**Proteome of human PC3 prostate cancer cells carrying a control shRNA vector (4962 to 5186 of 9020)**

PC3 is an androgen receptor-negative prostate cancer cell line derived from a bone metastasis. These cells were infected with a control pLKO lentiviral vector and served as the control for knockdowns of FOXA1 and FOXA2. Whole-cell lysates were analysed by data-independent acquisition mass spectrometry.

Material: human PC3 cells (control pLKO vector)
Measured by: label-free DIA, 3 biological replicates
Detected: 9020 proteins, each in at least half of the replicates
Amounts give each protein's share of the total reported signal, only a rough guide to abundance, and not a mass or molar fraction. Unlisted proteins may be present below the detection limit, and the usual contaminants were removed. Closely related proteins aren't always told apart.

| rank | symbol | protein | amount (ppm) | found in |
| --- | --- | --- | --- | --- |
| 4962 | ASF1B | Histone chaperone ASF1B | 16 | 3/3 |
| 4963 | URB2 | Unhealthy ribosome biogenesis protein 2 homolog | 16 | 3/3 |
| 4964 | RPS19BP1 | Active regulator of SIRT1 | 16 | 3/3 |
| 4965 | BCAP29 | B-cell receptor-associated protein 29 | 16 | 3/3 |
| 4966 | ANKMY2 | Ankyrin repeat and MYND domain-containing protein 2 | 16 | 3/3 |
| 4967 | MED16 | Mediator of RNA polymerase II transcription subunit 16 | 16 | 3/3 |
| 4968 | TONSL | Tonsoku-like protein | 16 | 3/3 |
| 4969 | ATP2B2 | Plasma membrane calcium-transporting ATPase 2 | 16 | 3/3 |
| 4970 | ASDURF | ASNSD1 upstream open reading frame protein | 16 | 3/3 |
| 4971 | TANC1 | Protein TANC1 | 16 | 3/3 |
| 4972 | ARK2N | Protein ARK2N | 16 | 3/3 |
| 4973 | PMM1 | Phosphomannomutase 1 | 16 | 3/3 |
| 4974 | AKAP10 | A-kinase anchor protein 10, mitochondrial | 16 | 3/3 |
| 4975 | TRAF6 | TNF receptor-associated factor 6 | 16 | 3/3 |
| 4976 | ELF3 | ETS-related transcription factor Elf-3 | 16 | 3/3 |
| 4977 | PRIM1 | DNA primase small subunit | 16 | 3/3 |
| 4978 | SEC11C | Signal peptidase complex catalytic subunit SEC11C | 16 | 3/3 |
| 4979 | DNAJC25 | DnaJ homolog subfamily C member 25 | 16 | 3/3 |
| 4980 | AKAP11 | A-kinase anchor protein 11 | 16 | 3/3 |
| 4981 | CLK3 | Dual specificity protein kinase CLK3 | 16 | 3/3 |
| 4982 | C19orf12 | Protein C19orf12 | 16 | 3/3 |
| 4983 | BET1L | BET1-like protein | 16 | 3/3 |
| 4984 | TOR1B | Torsin-1B | 16 | 3/3 |
| 4985 | ARHGEF5 | Rho guanine nucleotide exchange factor 5 | 16 | 3/3 |
| 4986 | PUM2 | Pumilio homolog 2 | 16 | 3/3 |
| 4987 | GALNT3 | Polypeptide N-acetylgalactosaminyltransferase 3 | 16 | 3/3 |
| 4988 | CAPRIN2 | Caprin-2 | 16 | 3/3 |
| 4989 | TNIK | TRAF2 and NCK-interacting protein kinase | 16 | 3/3 |
| 4990 | LAMB3 | Laminin subunit beta-3 | 16 | 3/3 |
| 4991 | MRPS21 | Small ribosomal subunit protein bS21m | 16 | 3/3 |
| 4992 | B4GAT1 | Beta-1,4-glucuronyltransferase 1 | 16 | 3/3 |
| 4993 | RASAL2 | Ras GTPase-activating protein nGAP | 16 | 3/3 |
| 4994 | IKBKG | NF-kappa-B essential modulator | 16 | 3/3 |
| 4995 | TCIRG1 | V-type proton ATPase 116 kDa subunit a 3 | 16 | 3/3 |
| 4996 | WDR20 | WD repeat-containing protein 20 | 16 | 3/3 |
| 4997 | BUD23 | 18S rRNA (guanine-N(7))-methyltransferase | 16 | 3/3 |
| 4998 | TCAF1 | TRPM8 channel-associated factor 1 | 16 | 3/3 |
| 4999 | MXRA7 | Matrix-remodeling-associated protein 7 | 16 | 3/3 |
| 5000 | FBXL6 | F-box/LRR-repeat protein 6 | 16 | 3/3 |
| 5001 | GEMIN2 | Gem-associated protein 2 | 16 | 3/3 |
| 5002 | NELFA | Negative elongation factor A | 16 | 3/3 |
| 5003 | ZC3H12C | Probable ribonuclease ZC3H12C | 16 | 3/3 |
| 5004 | TBL1X | F-box-like/WD repeat-containing protein TBL1X | 16 | 3/3 |
| 5005 | LARP6 | La-related protein 6 | 16 | 3/3 |
| 5006 | POM121C | Nuclear envelope pore membrane protein POM 121C | 16 | 3/3 |
| 5007 | DVL2 | Segment polarity protein dishevelled homolog DVL-2 | 16 | 3/3 |
| 5008 | TNRC6A | Trinucleotide repeat-containing gene 6A protein | 16 | 3/3 |
| 5009 | MAPKAP1 | Target of rapamycin complex 2 subunit MAPKAP1 | 16 | 3/3 |
| 5010 | CC2D1B | Coiled-coil and C2 domain-containing protein 1B | 16 | 3/3 |
| 5011 | NDUFB11 | NADH dehydrogenase [ubiquinone] 1 beta subcomplex subunit 11, mitochondrial | 16 | 3/3 |
| 5012 | XPO6 | Exportin-6 | 16 | 3/3 |
| 5013 | NFX1 | Transcriptional repressor NF-X1 | 16 | 3/3 |
| 5014 | YOD1 | Ubiquitin thioesterase OTU1 | 16 | 3/3 |
| 5015 | PLXNA1 | Plexin-A1 | 16 | 3/3 |
| 5016 | TCF20 | Transcription factor 20 | 16 | 3/3 |
| 5017 | RETREG2 | Reticulophagy regulator 2 | 16 | 3/3 |
| 5018 | NSUN5 | 28S rRNA (cytosine-C(5))-methyltransferase | 16 | 3/3 |
| 5019 | GLTP | Glycolipid transfer protein | 16 | 3/3 |
| 5020 | GALNT10 | Polypeptide N-acetylgalactosaminyltransferase 10 | 16 | 3/3 |
| 5021 | ANGPTL4 | Angiopoietin-related protein 4 | 16 | 3/3 |
| 5022 | YEATS2 | YEATS domain-containing protein 2 | 16 | 3/3 |
| 5023 | COQ6 | Ubiquinone biosynthesis monooxygenase COQ6, mitochondrial | 16 | 3/3 |
| 5024 | TRAFD1 | TRAF-type zinc finger domain-containing protein 1 | 16 | 3/3 |
| 5025 | CCDC134 | Coiled-coil domain-containing protein 134 | 16 | 3/3 |
| 5026 | NDUFAF5 | Arginine-hydroxylase NDUFAF5, mitochondrial | 16 | 3/3 |
| 5027 | SAV1 | Protein salvador homolog 1 | 16 | 3/3 |
| 5028 | GTPBP2 | GTP-binding protein 2 | 16 | 3/3 |
| 5029 | SIDT2 | SID1 transmembrane family member 2 | 16 | 3/3 |
| 5030 | POTEI | POTE ankyrin domain family member I | 16 | 2/3 |
| 5031 | RAPH1 | Ras-associated and pleckstrin homology domains-containing protein 1 | 16 | 3/3 |
| 5032 | PLSCR1 | Phospholipid scramblase 1 | 16 | 3/3 |
| 5033 | HDAC3 | Histone deacetylase 3 | 16 | 3/3 |
| 5034 | ECT2 | Protein ECT2 | 16 | 3/3 |
| 5035 | MAU2 | MAU2 chromatid cohesion factor homolog | 16 | 3/3 |
| 5036 | FSD1 | Fibronectin type III and SPRY domain-containing protein 1 | 16 | 3/3 |
| 5037 | OASL | 2'-5'-oligoadenylate synthase-like protein | 16 | 3/3 |
| 5038 | MTG1 | Mitochondrial ribosome-associated GTPase 1 | 16 | 3/3 |
| 5039 | EEF1AKMT1 | EEF1A lysine methyltransferase 1 | 16 | 3/3 |
| 5040 | IGFBP4 | Insulin-like growth factor-binding protein 4 | 16 | 3/3 |
| 5041 | CEP192 | Centrosomal protein of 192 kDa | 16 | 3/3 |
| 5042 | CMIP | C-Maf-inducing protein | 16 | 3/3 |
| 5043 | SECISBP2L | Selenocysteine insertion sequence-binding protein 2-like | 16 | 3/3 |
| 5044 | LPAR2 | Lysophosphatidic acid receptor 2 | 16 | 3/3 |
| 5045 | SUCO | SUN domain-containing ossification factor | 16 | 3/3 |
| 5046 | NT5C3B | 7-methylguanosine phosphate-specific 5'-nucleotidase | 16 | 3/3 |
| 5047 | ORMDL2 | ORM1-like protein 2 | 16 | 3/3 |
| 5048 | TMEM237 | Transmembrane protein 237 | 16 | 3/3 |
| 5049 | CDK2AP1 | Cyclin-dependent kinase 2-associated protein 1 | 16 | 3/3 |
| 5050 | IL27RA | Interleukin-27 receptor subunit alpha | 16 | 3/3 |
| 5051 | KLF4 | Krueppel-like factor 4 | 16 | 3/3 |
| 5052 | BLTP3A | Bridge-like lipid transfer protein family member 3A | 16 | 3/3 |
| 5053 | HAUS2 | HAUS augmin-like complex subunit 2 | 16 | 3/3 |
| 5054 | C9orf72 | Guanine nucleotide exchange factor C9orf72 | 16 | 3/3 |
| 5055 | SPC24 | Kinetochore protein Spc24 | 16 | 3/3 |
| 5056 | CYP27A1 | Sterol 26-hydroxylase, mitochondrial | 16 | 3/3 |
| 5057 | OSGEPL1 | tRNA N6-adenosine threonylcarbamoyltransferase, mitochondrial | 16 | 3/3 |
| 5058 | KIF7 | Kinesin-like protein KIF7 | 16 | 3/3 |
| 5059 | PLCE1 | 1-phosphatidylinositol 4,5-bisphosphate phosphodiesterase epsilon-1 | 16 | 3/3 |
| 5060 | FOXA1 | Hepatocyte nuclear factor 3-alpha | 16 | 3/3 |
| 5061 | SLC25A40 | Mitochondrial glutathione transporter SLC25A40 | 16 | 3/3 |
| 5062 | PAN2 | PAN2-PAN3 deadenylation complex catalytic subunit PAN2 | 16 | 3/3 |
| 5063 | ZFP91 | E3 ubiquitin-protein ligase ZFP91 | 16 | 3/3 |
| 5064 | WAC | WW domain-containing adapter protein with coiled-coil | 16 | 3/3 |
| 5065 | SEC14L4 | SEC14-like protein 4 | 16 | 3/3 |
| 5066 | UACA | Uveal autoantigen with coiled-coil domains and ankyrin repeats | 16 | 3/3 |
| 5067 | ATAD2 | ATPase family AAA domain-containing protein 2 | 16 | 3/3 |
| 5068 | TMEM30A | Cell cycle control protein 50A | 16 | 3/3 |
| 5069 | DDX51 | ATP-dependent RNA helicase DDX51 | 16 | 3/3 |
| 5070 | CARNMT1 | Carnosine N-methyltransferase | 16 | 3/3 |
| 5071 | EPM2AIP1 | EPM2A-interacting protein 1 | 16 | 3/3 |
| 5072 | CYBC1 | Cytochrome b-245 chaperone 1 | 16 | 3/3 |
| 5073 | CNNM3 | Metal transporter CNNM3 | 16 | 3/3 |
| 5074 | NR2F2 | COUP transcription factor 2 | 16 | 3/3 |
| 5075 | PHKA1 | Phosphorylase b kinase regulatory subunit alpha, skeletal muscle isoform | 16 | 3/3 |
| 5076 | PI4K2B | Phosphatidylinositol 4-kinase type 2-beta | 16 | 3/3 |
| 5077 | EPDR1 | Mammalian ependymin-related protein 1 | 16 | 3/3 |
| 5078 | MRM3 | rRNA methyltransferase 3, mitochondrial | 16 | 3/3 |
| 5079 | FBXW11 | F-box/WD repeat-containing protein 11 | 16 | 3/3 |
| 5080 | BAIAP2L1 | BAR/IMD domain-containing adapter protein 2-like 1 | 16 | 3/3 |
| 5081 | ACYP2 | Acylphosphatase-2 | 16 | 3/3 |
| 5082 | TMEM156 | Transmembrane protein 156 | 16 | 3/3 |
| 5083 | SHOC2 | Leucine-rich repeat protein SHOC-2 | 16 | 3/3 |
| 5084 | SLC30A7 | Zinc transporter 7 | 16 | 3/3 |
| 5085 | SPPL2A | Signal peptide peptidase-like 2A | 16 | 3/3 |
| 5086 | ATL1 | Atlastin-1 | 16 | 3/3 |
| 5087 | ARFGEF3 | Brefeldin A-inhibited guanine nucleotide-exchange protein 3 | 16 | 3/3 |
| 5088 | PPP2R5B | Serine/threonine-protein phosphatase 2A 56 kDa regulatory subunit beta isoform | 16 | 3/3 |
| 5089 | RARS2 | Probable arginine--tRNA ligase, mitochondrial | 16 | 3/3 |
| 5090 | MAP3K5 | Mitogen-activated protein kinase kinase kinase 5 | 16 | 3/3 |
| 5091 | HMGN4 | High mobility group nucleosome-binding domain-containing protein 4 | 16 | 3/3 |
| 5092 | TAF6L | TAF6-like RNA polymerase II p300/CBP-associated factor-associated factor 65 kDa subunit 6L | 16 | 3/3 |
| 5093 | IP6K1 | Inositol hexakisphosphate kinase 1 | 15 | 3/3 |
| 5094 | PLCL2 | Inactive phospholipase C-like protein 2 | 15 | 3/3 |
| 5095 | DVL3 | Segment polarity protein dishevelled homolog DVL-3 | 15 | 3/3 |
| 5096 | YEATS4 | YEATS domain-containing protein 4 | 15 | 3/3 |
| 5097 | UXS1 | UDP-glucuronic acid decarboxylase 1 | 15 | 3/3 |
| 5098 | GPN3 | GPN-loop GTPase 3 | 15 | 3/3 |
| 5099 | TBC1D8 | TBC1 domain family member 8 | 15 | 3/3 |
| 5100 | MKLN1 | Muskelin | 15 | 3/3 |
| 5101 | COQ3 | Ubiquinone biosynthesis O-methyltransferase, mitochondrial | 15 | 3/3 |
| 5102 | MRPL51 | Large ribosomal subunit protein mL51 | 15 | 3/3 |
| 5103 | LGALS8 | Galectin-8 | 15 | 3/3 |
| 5104 | CCM2 | Cerebral cavernous malformations 2 protein | 15 | 3/3 |
| 5105 | NUDT14 | Uridine diphosphate glucose pyrophosphatase NUDT14 | 15 | 3/3 |
| 5106 | SPEN | Msx2-interacting protein | 15 | 3/3 |
| 5107 | TAF5 | Transcription initiation factor TFIID subunit 5 | 15 | 3/3 |
| 5108 | UBE2B | Ubiquitin-conjugating enzyme E2 B | 15 | 3/3 |
| 5109 | KIAA0319L | Dyslexia-associated protein KIAA0319-like protein | 15 | 3/3 |
| 5110 | RIMOC1 | RAB7A-interacting MON1-CCZ1 complex subunit 1 | 15 | 3/3 |
| 5111 | DNAJC1 | DnaJ homolog subfamily C member 1 | 15 | 3/3 |
| 5112 | RABGAP1L | Rab GTPase-activating protein 1-like | 15 | 3/3 |
| 5113 | NAXD | ATP-dependent (S)-NAD(P)H-hydrate dehydratase | 15 | 3/3 |
| 5114 | MTPAP | Poly(A) RNA polymerase, mitochondrial | 15 | 3/3 |
| 5115 | MCRIP2 | MAPK regulated corepressor interacting protein 2 | 15 | 3/3 |
| 5116 | PHF3 | PHD finger protein 3 | 15 | 3/3 |
| 5117 | PSMB10 | Proteasome subunit beta type-10 | 15 | 3/3 |
| 5118 | SLC39A14 | Metal cation symporter ZIP14 | 15 | 3/3 |
| 5119 | RPF1 | Ribosome production factor 1 | 15 | 3/3 |
| 5120 | SYNJ1 | Synaptojanin-1 | 15 | 3/3 |
| 5121 | CCND1 | G1/S-specific cyclin-D1 | 15 | 3/3 |
| 5122 | TTC17 | Tetratricopeptide repeat protein 17 | 15 | 3/3 |
| 5123 | COX7A2L | Cytochrome c oxidase subunit 7A2-like, mitochondrial | 15 | 3/3 |
| 5124 | RBM38 | RNA-binding protein 38 | 15 | 3/3 |
| 5125 | MED8 | Mediator of RNA polymerase II transcription subunit 8 | 15 | 3/3 |
| 5126 | PLEKHO2 | Pleckstrin homology domain-containing family O member 2 | 15 | 3/3 |
| 5127 | HOXA13 | Homeobox protein Hox-A13 | 15 | 3/3 |
| 5128 | SEMA3C | Semaphorin-3C | 15 | 3/3 |
| 5129 | SIK3 | Serine/threonine-protein kinase SIK3 | 15 | 3/3 |
| 5130 | QSER1 | Glutamine and serine-rich protein 1 | 15 | 3/3 |
| 5131 | PLSCR3 | Phospholipid scramblase 3 | 15 | 3/3 |
| 5132 | MTERF3 | Transcription termination factor 3, mitochondrial | 15 | 3/3 |
| 5133 | CBX2 | Chromobox protein homolog 2 | 15 | 3/3 |
| 5134 | NDUFC2 | NADH dehydrogenase [ubiquinone] 1 subunit C2 | 15 | 3/3 |
| 5135 | ZNF148 | Zinc finger protein 148 | 15 | 3/3 |
| 5136 | PRMT9 | Protein arginine N-methyltransferase 9 | 15 | 3/3 |
| 5137 | TAF12 | Transcription initiation factor TFIID subunit 12 | 15 | 3/3 |
| 5138 | CCDC88A | Girdin | 15 | 3/3 |
| 5139 | INCENP | Inner centromere protein | 15 | 3/3 |
| 5140 | IFT20 | Intraflagellar transport protein 20 homolog | 15 | 3/3 |
| 5141 | IKBKB | Inhibitor of nuclear factor kappa-B kinase subunit beta | 15 | 3/3 |
| 5142 | RABEPK | Rab9 effector protein with kelch motifs | 15 | 3/3 |
| 5143 | LEO1 | RNA polymerase-associated protein LEO1 | 15 | 3/3 |
| 5144 | FAM8A1 | Protein FAM8A1 | 15 | 3/3 |
| 5145 | CNOT11 | CCR4-NOT transcription complex subunit 11 | 15 | 3/3 |
| 5146 | LPAR1 | Lysophosphatidic acid receptor 1 | 15 | 3/3 |
| 5147 | ATP11B | Phospholipid-transporting ATPase IF | 15 | 3/3 |
| 5148 | IFIT1 | Antiviral innate immune response effector IFIT1 | 15 | 3/3 |
| 5149 | NCOA3 | Nuclear receptor coactivator 3 | 15 | 3/3 |
| 5150 | EDEM3 | ER degradation-enhancing alpha-mannosidase-like protein 3 | 15 | 3/3 |
| 5151 | TMEM177 | Transmembrane protein 177 | 15 | 3/3 |
| 5152 | SMARCAD1 | SWI/SNF-related matrix-associated actin-dependent regulator of chromatin subfamily A containing DEAD/H box 1 | 15 | 3/3 |
| 5153 | CDK7 | Cyclin-dependent kinase 7 | 15 | 3/3 |
| 5154 | FBXL8 | F-box/LRR-repeat protein 8 | 15 | 3/3 |
| 5155 | FBXL20 | F-box/LRR-repeat protein 20 | 15 | 3/3 |
| 5156 | ELP6 | Elongator complex protein 6 | 15 | 3/3 |
| 5157 | METTL14 | N(6)-adenosine-methyltransferase non-catalytic subunit METTL14 | 15 | 3/3 |
| 5158 | TRAPPC11 | Trafficking protein particle complex subunit 11 | 15 | 3/3 |
| 5159 | RWDD2B | RWD domain-containing protein 2B | 15 | 3/3 |
| 5160 | INSR | Insulin receptor | 15 | 3/3 |
| 5161 | ZC3H13 | Zinc finger CCCH domain-containing protein 13 | 15 | 3/3 |
| 5162 | PTPRM | Receptor-type tyrosine-protein phosphatase mu | 15 | 3/3 |
| 5163 | RSBN1L | Lysine-specific demethylase RSBN1L | 15 | 3/3 |
| 5164 | MAN1B1 | Endoplasmic reticulum mannosyl-oligosaccharide 1,2-alpha-mannosidase | 15 | 3/3 |
| 5165 | ALDH2 | Aldehyde dehydrogenase, mitochondrial | 15 | 3/3 |
| 5166 | PDSS2 | All trans-polyprenyl-diphosphate synthase PDSS2 | 15 | 3/3 |
| 5167 | GSK3A | Glycogen synthase kinase-3 alpha | 15 | 3/3 |
| 5168 | TRAPPC6A | Trafficking protein particle complex subunit 6A | 15 | 3/3 |
| 5169 | MOB3A | MOB kinase activator 3A | 15 | 3/3 |
| 5170 | BBS9 | Protein PTHB1 | 15 | 3/3 |
| 5171 | HAUS8 | HAUS augmin-like complex subunit 8 | 15 | 3/3 |
| 5172 | STX6 | Syntaxin-6 | 15 | 3/3 |
| 5173 | UBR3 | E3 ubiquitin-protein ligase UBR3 | 15 | 3/3 |
| 5174 | FAM76B | Protein FAM76B | 15 | 3/3 |
| 5175 | SLC4A2 | Anion exchange protein 2 | 15 | 3/3 |
| 5176 | ARRDC1 | Arrestin domain-containing protein 1 | 15 | 3/3 |
| 5177 | ASS1 | Argininosuccinate synthase | 15 | 3/3 |
| 5178 | DVL1 | Segment polarity protein dishevelled homolog DVL-1 | 15 | 3/3 |
| 5179 | RAPGEF6 | Rap guanine nucleotide exchange factor 6 | 15 | 3/3 |
| 5180 | CHD3 | Chromodomain-helicase-DNA-binding protein 3 | 15 | 3/3 |
| 5181 | MED22 | Mediator of RNA polymerase II transcription subunit 22 | 15 | 3/3 |
| 5182 | RBCK1 | RanBP-type and C3HC4-type zinc finger-containing protein 1 | 15 | 3/3 |
| 5183 | POLR2I | DNA-directed RNA polymerase II subunit RPB9 | 15 | 3/3 |
| 5184 | KHDC4 | KH homology domain-containing protein 4 | 15 | 3/3 |
| 5185 | ABCC5 | ATP-binding cassette sub-family C member 5 | 15 | 3/3 |
| 5186 | MNAT1 | CDK-activating kinase assembly factor MAT1 | 15 | 3/3 |